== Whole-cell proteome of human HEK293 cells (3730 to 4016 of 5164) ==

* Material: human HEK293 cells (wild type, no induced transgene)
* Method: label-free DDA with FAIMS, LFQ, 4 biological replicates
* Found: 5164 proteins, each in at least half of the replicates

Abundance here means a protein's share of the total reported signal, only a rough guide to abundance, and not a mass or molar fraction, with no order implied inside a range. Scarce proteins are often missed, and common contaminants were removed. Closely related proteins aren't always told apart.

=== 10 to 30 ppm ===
* 4-aminobutyrate aminotransferase, mitochondrial (ABAT) [P80404]
* ATP-dependent translocase ABCB1 (ABCB1) [P08183]
* ATP-binding cassette sub-family C member 4 (ABCC4) [O15439]
* Lysophosphatidylserine lipase ABHD12 (ABHD12) [Q8N2K0]
* Adenosine deaminase (ADA) [P00813]
* Double-stranded RNA-specific editase 1 (ADARB1) [P78563]
* Type-1 angiotensin II receptor-associated protein (AGTRAP) [Q6RW13]
* Anaphase-promoting complex subunit 4 (ANAPC4) [Q9UJX5]
* Protein angel homolog 2 (ANGEL2) [Q5VTE6]
* Apoptotic protease-activating factor 1 (APAF1) [O14727]
* Adenomatous polyposis coli protein (APC) [P25054]
* Brefeldin A-inhibited guanine nucleotide-exchange protein 1 (ARFGEF1) [Q9Y6D6]
* Rho GTPase-activating protein 19 (ARHGAP19) [Q14CB8]
* Rho GTPase-activating protein 8 (ARHGAP8) [P85298]
* AT-rich interactive domain-containing protein 4B (ARID4B) [Q4LE39]
* Armadillo repeat-containing protein 10 (ARMC10) [Q8N2F6]
* Cysteine protease ATG4B (ATG4B) [Q9Y4P1]
* Transcriptional regulator ATRX (ATRX) [P46100]
* BAR/IMD domain-containing adapter protein 2 (BAIAP2) [Q9UQB8]
* B-cell CLL/lymphoma 7 protein family member A (BCL7A) [Q4VC05]
* BRCA1-associated protein (BRAP) [Q7Z569]
* BUD13 homolog (BUD13) [Q9BRD0]
* Protein Njmu-R1 (C17orf75) [Q9HAS0]
* Cell adhesion molecule 4 (CADM4) [Q8NFZ8]
* Caspase-8 (CASP8) [Q14790]
* E3 ubiquitin-protein ligase CBL (CBL) [P22681]
* E3 ubiquitin-protein ligase Hakai (CBLL1) [Q75N03]
* Chromobox protein homolog 8 (CBX8) [Q9HC52]
* Coiled-coil and C2 domain-containing protein 1B (CC2D1B) [Q5T0F9]
* Cyclin-dependent kinase 16 (CDK16) [Q00536]
* Centromere protein K (CENPK) [Q9BS16]
* Centromere protein U (CENPU) [Q71F23]
* MICOS complex subunit MIC25 (CHCHD6) [Q9BRQ6]
* Charged multivesicular body protein 6 (CHMP6) [Q96FZ7]
* CCR4-NOT transcription complex subunit 4 (CNOT4) [O95628]
* COMM domain-containing protein 2 (COMMD2) [Q86X83]
* Ubiquinone biosynthesis O-methyltransferase, mitochondrial (COQ3) [Q9NZJ6]
* Ubiquinone biosynthesis monooxygenase COQ6, mitochondrial (COQ6) [Q9Y2Z9]
* Copine-2 (CPNE2) [Q96FN4]
* Cleavage stimulation factor subunit 2 (CSTF2) [P33240]
* CTD small phosphatase-like protein 2 (CTDSPL2) [Q05D32]
* Cathepsin Z (CTSZ) [Q9UBR2]
* Cytochrome c (CYCS) [P99999]
* DDB1- and CUL4-associated factor 1 (DCAF1) [Q9Y4B6]
* mRNA-decapping enzyme 1B (DCP1B) [Q8IZD4]
* m7GpppN-mRNA hydrolase (DCP2) [Q8IU60]
* ATP-dependent RNA helicase DDX51 (DDX51) [Q8N8A6]
* DENN domain-containing protein 10 (DENND10/DENND10P1) [Q8TCE6]
* Probable ATP-dependent RNA helicase DHX34 (DHX34) [Q14147]
* Disco-interacting protein 2 homolog A (DIP2A) [Q14689]
* Divergent protein kinase domain 1B (DIPK1B) [Q5VUD6]
* DnaJ homolog subfamily B member 12 (DNAJB12) [Q9NXW2]
* Dolichyldiphosphatase 1 (DOLPP1) [Q86YN1]
* Zinc finger protein ubi-d4 (DPF2) [Q92785]
* Dystrobrevin alpha (DTNA) [Q9Y4J8]
* Dual specificity protein phosphatase 12 (DUSP12) [Q9UNI6]
* Segment polarity protein dishevelled homolog DVL-3 (DVL3) [Q92997]
* Cytoplasmic dynein 2 light intermediate chain 1 (DYNC2LI1) [Q8TCX1]
* Polycomb protein EED (EED) [O75530]
* Eukaryotic translation initiation factor 4E transporter (EIF4ENIF1) [Q9NRA8]
* EARP and GARP complex-interacting protein 1 (EIPR1) [Q53HC9]
* Echinoderm microtubule-associated protein-like 2 (EML2) [O95834]
* Ectonucleotide pyrophosphatase/phosphodiesterase family member 1 (ENPP1) [P22413]
* Histone acetyltransferase p300 (EP300) [Q09472]
* ELKS/Rab6-interacting/CAST family member 1 (ERC1) [Q8IUD2]
* DNA excision repair protein ERCC-5 (ERCC5) [P28715]
* 3'-5' exoribonuclease 1 (ERI1) [Q8IV48]
* ESF1 homolog (ESF1) [Q9H501]
* Exocyst complex component 3 (EXOC3) [O60645]
* Glycosaminoglycan xylosylkinase (FAM20B) [O75063]
* Protein FAM91A1 (FAM91A1) [Q658Y4]
* F-box only protein 21 (FBXO21) [O94952]
* F-box/WD repeat-containing protein 11 (FBXW11) [Q9UKB1]
* rRNA-processing protein FCF1 homolog (FCF1) [Q9Y324]
* FK506-binding protein 15 (FKBP15) [Q5T1M5]
* Formin-binding protein 1 (FNBP1) [Q96RU3]
* Folylpolyglutamate synthase, mitochondrial (FPGS) [Q05932]
* Protein FRA10AC1 (FRA10AC1) [Q70Z53]
* Plasma alpha-L-fucosidase (FUCA2) [Q9BTY2]
* Frataxin, mitochondrial (FXN) [Q16595]
* Large ribosomal subunit protein mL64 (GADD45GIP1) [Q8TAE8]
* Guanidinoacetate N-methyltransferase (GAMT) [Q14353]
* Glutamyl-tRNA(Gln) amidotransferase subunit B, mitochondrial (GATB) [O75879]
* Lysophospholipase D GDPD1 (GDPD1) [Q8N9F7]
* Gem-associated protein 2 (GEMIN2) [O14893]
* Flap endonuclease GEN homolog 1 (GEN1) [Q17RS7]
* Ribosome-releasing factor 2, mitochondrial (GFM2) [Q969S9]
* GDP-L-fucose synthase (GFUS) [Q13630]
* Beta-galactosidase (GLB1) [P16278]
* Guanine nucleotide-binding protein G(q) subunit alpha (GNAQ) [P50148]
* Golgin subfamily A member 2 (GOLGA2) [Q08379]
* GPALPP motifs-containing protein 1 (GPALPP1) [Q8IXQ4]
* G patch domain-containing protein 1 (GPATCH1) [Q9BRR8]
* G patch domain-containing protein 4 (GPATCH4) [Q5T3I0]
* GRIP1-associated protein 1 (GRIPAP1) [Q4V328]
* Beta-adrenergic receptor kinase 1 (GRK2) [P25098]
* Gelsolin (GSN) [P06396]
* General transcription factor IIE subunit 1 (GTF2E1) [P29083]
* General transcription factor 3C polypeptide 3 (GTF3C3) [Q9Y5Q9]
* HAUS augmin-like complex subunit 4 (HAUS4) [Q9H6D7]
* Holocytochrome c-type synthase (HCCS) [P53701]
* HEAT repeat-containing protein 5A (HEATR5A) [Q86XA9]
* Hyaluronan mediated motility receptor (HMMR) [O75330]
* Homeobox protein Hox-A10 (HOXA10/HOXA9/HOXD10/…) [P31260]
* Heat shock factor protein 1 (HSF1) [Q00613]
* Iron-sulfur cluster assembly factor IBA57, mitochondrial (IBA57) [Q5T440]
* Intraflagellar transport protein 122 homolog (IFT122) [Q9HBG6]
* Protein IMPACT (IMPACT) [Q9P2X3]
* Phosphatidylinositide phosphatase SAC2 (INPP5F) [Q9Y2H2]
* Integrator complex subunit 1 (INTS1) [Q8N201]
* Integrator complex subunit 2 (INTS2) [Q9H0H0]
* Iron-sulfur cluster assembly 1 homolog, mitochondrial (ISCA1) [Q9BUE6]
* Integrin alpha-1 (ITGA1) [P56199]
* Tyrosine-protein kinase JAK1 (JAK1) [P23458]
* Katanin-interacting protein (KATNIP) [O60303]
* Kelch repeat and BTB domain-containing protein 6 (KBTBD6/KBTBD7) [Q86V97]
* BTB/POZ domain-containing protein KCTD9 (KCTD9) [Q7L273]
* Lysine-specific demethylase 5C (KDM5C) [P41229]
* Uncharacterized protein KIAA1671 (KIAA1671) [Q9BY89]
* Lethal(3)malignant brain tumor-like protein 3 (L3MBTL3) [Q96JM7]
* Serine beta-lactamase-like protein LACTB, mitochondrial (LACTB) [P83111]
* EKC/KEOPS complex subunit LAGE3 (LAGE3) [Q14657]
* LanC-like protein 2 (LANCL2) [Q9NS86]
* Serine/threonine-protein kinase LATS1 (LATS1) [O95835]
* LIM domain-containing protein 1 (LIMD1) [Q9UGP4]
* Lysophosphatidylcholine acyltransferase 2 (LPCAT2) [Q7L5N7]
* E3 ubiquitin-protein ligase LRSAM1 (LRSAM1) [Q6UWE0]
* Mannosyl-oligosaccharide 1,2-alpha-mannosidase IA (MAN1A1) [P33908]
* Amine oxidase [flavin-containing] A (MAOA) [P21397]
* Methylcrotonoyl-CoA carboxylase subunit alpha, mitochondrial (MCCC1) [Q96RQ3]
* Germinal-center associated nuclear protein (MCM3AP) [O60318]
* Mediator of RNA polymerase II transcription subunit 18 (MED18) [Q9BUE0]
* Mediator of RNA polymerase II transcription subunit 20 (MED20) [Q9H944]
* Mediator of RNA polymerase II transcription subunit 23 (MED23) [Q9ULK4]
* Protein MEMO1 (MEMO1) [Q9Y316]
* Menin (MEN1) [O00255]
* Mitochondrial fission factor (MFF) [Q9GZY8]
* [F-actin]-monooxygenase MICAL3 (MICAL3) [Q7RTP6]
* Protein Mis18-alpha (MIS18A) [Q9NYP9]
* CDK-activating kinase assembly factor MAT1 (MNAT1) [P51948]
* Vacuolar fusion protein MON1 homolog B (MON1B) [Q7L1V2]
* MAGUK p55 subfamily member 2 (MPP2) [Q14168]
* Ribosome-recycling factor, mitochondrial (MRRF) [Q96E11]
* Translation initiation factor IF-3, mitochondrial (MTIF3) [Q9H2K0]
* Myotubularin-related protein 9 (MTMR9) [Q96QG7]
* Unconventional myosin-Ie (MYO1E) [Q12965]
* SOSS complex subunit B1 (NABP2) [Q9BQ15]
* N-acetyl-D-glucosamine kinase (NAGK) [Q9UJ70]
* NBAS subunit of NRZ tethering complex (NBAS) [A2RRP1]
* NCK-interacting protein with SH3 domain (NCKIPSD) [Q9NZQ3]
* Natural cytotoxicity triggering receptor 3 ligand 1 (NCR3LG1) [Q68D85]
* NADH dehydrogenase [ubiquinone] 1 alpha subcomplex subunit 5 (NDUFA5) [Q16718]
* Adaptin ear-binding coat-associated protein 1 (NECAP1) [Q8NC96]
* Ribosome quality control complex subunit NEMF (NEMF) [O60524]
* Nucleolar MIF4G domain-containing protein 1 (NOM1) [Q5C9Z4]
* Nucleolar protein 9 (NOP9) [Q86U38]
* COUP transcription factor 2 (NR2F2/NR2F1) [P24468]
* Neuronal cell adhesion molecule (NRCAM) [Q92823]
* Non-structural maintenance of chromosomes element 1 homolog (NSMCE1) [Q8WV22]
* Diphosphoinositol polyphosphate phosphohydrolase 2 (NUDT4) [Q9NZJ9]
* Osteoclast-stimulating factor 1 (OSTF1) [Q92882]
* OTU domain-containing protein 5 (OTUD5) [Q96G74]
* Proteasomal ATPase-associated factor 1 (PAAF1) [Q9BRP4]
* Phosphofurin acidic cluster sorting protein 1 (PACS1) [Q6VY07]
* PALM2-AKAP2 fusion protein (PALM2AKAP2) [Q9Y2D5]
* Partitioning defective 6 homolog beta (PARD6B) [Q9BYG5]
* Phosphoenolpyruvate carboxykinase [GTP], mitochondrial (PCK2) [Q16822]
* Phosphatidylinositol 4-kinase alpha (PI4KA) [P42356]
* Phosphatidylinositol 4-kinase beta (PI4KB) [Q9UBF8]
* E3 SUMO-protein ligase PIAS1 (PIAS1) [O75925]
* Phosphatidylinositol 4-phosphate 3-kinase C2 domain-containing subunit alpha (PIK3C2A) [O00443]
* Phosphatidylinositol 5-phosphate 4-kinase type-2 beta (PIP4K2B) [P78356]
* Putative PIP5K1A and PSMD4-like protein (PIPSL) [A2A3N6]
* Pirin (PIR) [O00625]
* E3 ubiquitin-protein ligase Praja-2 (PJA2) [O43164]
* 1-phosphatidylinositol 4,5-bisphosphate phosphodiesterase beta-3 (PLCB3) [Q01970]
* Protein PML (PML) [P29590]
* Bifunctional polynucleotide phosphatase/kinase (PNKP) [Q96T60]
* DNA-directed RNA polymerase I subunit RPA2 (POLR1B) [Q9H9Y6]
* Nuclear envelope pore membrane protein POM 121 (POM121) [Q96HA1]
* Ribonuclease P protein subunit p29 (POP4) [O95707]
* Phosphopantothenate--cysteine ligase (PPCS) [Q9HAB8]
* Peptidyl-prolyl cis-trans isomerase H (PPIH) [O43447]
* Protein phosphatase 1B (PPM1B) [O75688]
* Protein phosphatase 1 regulatory subunit 21 (PPP1R21) [Q6ZMI0]
* Serine/threonine-protein phosphatase 2A 55 kDa regulatory subunit B delta isoform (PPP2R2D) [Q66LE6]
* Serine/threonine-protein phosphatase 2A 56 kDa regulatory subunit alpha isoform (PPP2R5A) [Q15172]
* Serine/threonine-protein phosphatase 6 regulatory subunit 2 (PPP6R2) [O75170]
* Protein arginine N-methyltransferase 7 (PRMT7) [Q9NVM4]
* Exopolyphosphatase PRUNE1 (PRUNE1) [Q86TP1]
* Proline-serine-threonine phosphatase-interacting protein 2 (PSTPIP2) [Q9H939]
* Tyrosine-protein phosphatase non-receptor type 14 (PTPN14) [Q15678]
* Tyrosine-protein phosphatase non-receptor type 23 (PTPN23) [Q9H3S7]
* Ras-related protein Rab-12 (RAB12) [Q6IQ22]
* Ras-related protein Rab-34 (RAB34) [Q9BZG1]
* Ras GTPase-activating protein nGAP (RASAL2) [Q9UJF2]
* Ribosomal biogenesis factor (RBIS) [Q8N0T1]
* Retinol-binding protein 1 (RBP1) [P09455]
* RCC1 domain-containing protein 1 (RCCD1) [A6NED2]
* Retinol dehydrogenase 13 (RDH13) [Q8NBN7]
* ATP-dependent DNA helicase Q5 (RECQL5) [O94762]
* Riboflavin kinase (RFK) [Q969G6]
* Regulator of microtubule dynamics protein 1 (RMDN1) [Q96DB5]
* E3 ubiquitin-protein ligase RNF14 (RNF14) [Q9UBS8]
* Ribonuclease P protein subunit p40 (RPP40) [O75818]
* Active regulator of SIRT1 (RPS19BP1) [Q86WX3]
* Ribonucleoside-diphosphate reductase subunit M2 B (RRM2B) [Q7LG56]
* Ribosomal RNA processing protein 36 homolog (RRP36) [Q96EU6]
* Protein S100-A13 (S100A13) [Q99584]
* Sterile alpha motif domain-containing protein 1 (SAMD1) [Q6SPF0]
* Suppressor APC domain-containing protein 2 (SAPCD2) [Q86UD0]
* Scinderin (SCIN) [Q9Y6U3]
* Retinoid-inducible serine carboxypeptidase (SCPEP1) [Q9HB40]
* Serine dehydratase-like (SDSL) [Q96GA7]
* Septin-6 (SEPTIN6) [Q14141]
* Probable helicase senataxin (SETX) [Q7Z333]
* Vesicle transport protein SFT2C (SFT2D3) [Q587I9]
* SH2 domain-containing protein 4A (SH2D4A) [Q9H788]
* SH3KBP1-binding protein 1 (SHKBP1) [Q8TBC3]
* NAD-dependent protein deacylase sirtuin-5, mitochondrial (SIRT5) [Q9NXA8]
* Mitochondrial thiamine pyrophosphate carrier (SLC25A19) [Q9HC21]
* Long-chain fatty acid transport protein 3 (SLC27A3) [Q5K4L6]
* Proton-coupled zinc antiporter SLC30A5 (SLC30A5) [Q8TAD4]
* Pre-mRNA-splicing factor SLU7 (SLU7) [O95391]
* Sorting nexin-17 (SNX17) [Q15036]
* Sorting nexin-4 (SNX4) [O95219]
* Signal transducing adapter molecule 2 (STAM2) [O75886]
* Syntaxin-8 (STX8) [Q9UNK0]
* Surfeit locus protein 2 (SURF2) [Q15527]
* Switch-associated protein 70 (SWAP70) [Q9UH65]
* Transcriptional adapter 3 (TADA3) [O75528]
* TAF6-like RNA polymerase II p300/CBP-associated factor-associated factor 65 kDa subunit 6L (TAF6L) [Q9Y6J9]
* Serine/threonine-protein kinase TAO1 (TAOK1) [Q7L7X3]
* RISC-loading complex subunit TARBP2 (TARBP2) [Q15633]
* TBC1 domain family member 9B (TBC1D9B) [Q66K14]
* TATA box-binding protein-like 1 (TBPL1) [P62380]
* Ribosome quality control complex subunit TCF25 (TCF25) [Q9BQ70]
* Tudor domain-containing protein 3 (TDRD3) [Q9H7E2]
* Transcriptional enhancer factor TEF-1 (TEAD1) [P28347]
* Transcription elongation factor, mitochondrial (TEFM) [Q96QE5]
* TGF-beta receptor type-1 (TGFBR1) [P36897]
* 52 kDa repressor of the inhibitor of the protein kinase (THAP12) [O43422]
* Mitochondrial import inner membrane translocase subunit Tim21 (TIMM21) [Q9BVV7]
* TLC domain-containing protein 3A (TLCD3A) [Q8TBR7]
* Transmembrane protein 115 (TMEM115) [Q12893]
* Membralin (TMEM259) [Q4ZIN3]
* TRAF2 and NCK-interacting protein kinase (TNIK) [Q9UKE5]
* 182 kDa tankyrase-1-binding protein (TNKS1BP1) [Q9C0C2]
* DNA topoisomerase 3-alpha (TOP3A) [Q13472]
* Torsin-1A (TOR1A) [O14656]
* Tumor protein D53 (TPD52L1) [Q16890]
* Translocating chain-associated membrane protein 1 (TRAM1) [Q15629]
* Zinc finger protein RFP (TRIM27) [P14373]
* Activating signal cointegrator 1 (TRIP4) [Q15650]
* Tuberin (TSC2) [P49815]
* tRNA-splicing endonuclease subunit Sen34 (TSEN34) [Q9BSV6]
* Tetratricopeptide repeat protein 13 (TTC13) [Q8NBP0]
* Tetratricopeptide repeat protein 33 (TTC33) [Q6PID6]
* Tetratricopeptide repeat protein 38 (TTC38) [Q5R3I4]
* Transcription termination factor 2 (TTF2) [Q9UNY4]
* Ubiquitin-associated domain-containing protein 1 (UBAC1) [Q9BSL1]
* Ubiquitin-conjugating enzyme E2 R2 (UBE2R2) [Q712K3]
* UbiA prenyltransferase domain-containing protein 1 (UBIAD1) [Q9Y5Z9]
* Serine/threonine-protein kinase ULK3 (ULK3) [Q6PHR2]
* RING finger protein unkempt homolog (UNK) [Q9C0B0]
* Cytochrome b-c1 complex subunit 6, mitochondrial (UQCRH) [P07919]
* Unhealthy ribosome biogenesis protein 2 homolog (URB2) [Q14146]
* Ubiquitin carboxyl-terminal hydrolase 32 (USP32) [Q8NFA0]
* Ubiquitin carboxyl-terminal hydrolase 47 (USP47) [Q96K76]
* rRNA-processing protein UTP23 homolog (UTP23) [Q9BRU9]
* Vacuolar protein sorting-associated protein 33A (VPS33A) [Q96AX1]
* Vacuolar protein sorting-associated protein 51 homolog (VPS51) [Q9UID3]
* WW domain-containing adapter protein with coiled-coil (WAC) [Q9BTA9]
* WD repeat-containing protein 37 (WDR37) [Q9Y2I8]
* WD repeat-containing protein 74 (WDR74) [Q6RFH5]
* WD repeat domain-containing protein 83 (WDR83) [Q9BRX9]
* E3 ubiquitin-protein ligase XIAP (XIAP) [P98170]
* Protein YIPF3 (YIPF3) [Q9GZM5]
* Zinc finger and BTB domain-containing protein 21 (ZBTB21) [Q9ULJ3]
* Protein archease (ZBTB8OS) [Q8IWT0]
* Zinc finger CCCH domain-containing protein 13 (ZC3H13) [Q5T200]
* Zinc finger CCCH domain-containing protein 7B (ZC3H7B) [Q9UGR2]
* Zinc finger CCHC-type and RNA-binding motif-containing protein 1 (ZCRB1) [Q8TBF4]
* E3 ubiquitin-protein ligase ZFP91 (ZFP91) [Q96JP5]
* Zinc finger matrin-type protein 2 (ZMAT2) [Q96NC0]
* Zinc finger protein 318 (ZNF318) [Q5VUA4]
* Zinc finger protein 512B (ZNF512B) [Q96KM6]